A0A0D9S0B5, Beta-glucuronidase in Chlorocebus sabaeus

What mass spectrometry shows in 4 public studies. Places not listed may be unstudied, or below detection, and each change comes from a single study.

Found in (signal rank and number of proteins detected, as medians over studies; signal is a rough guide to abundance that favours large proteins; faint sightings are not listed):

* Vero E6 cells; no. 530 of 5100 (2 studies, 310 to 760)
* Vero E6 cells (Chlorocebus sabaeus with Severe acute respiratory syndrome coronavirus 2); no. 580 of 4400 (3 studies, 470 to 1500)
* COS-7 cells; no. 3100 of 7900 (1 study)